GH2 (Growth hormone variant) in Homo sapiens

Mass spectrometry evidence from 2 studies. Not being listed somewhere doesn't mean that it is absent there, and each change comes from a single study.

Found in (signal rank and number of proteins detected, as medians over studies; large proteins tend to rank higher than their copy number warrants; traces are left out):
• placenta | #21 of 2500 (1 study)
• chorionic villi | #1000 of 1500 (1 study)
• endometrium | #1700 of 4000 (1 study)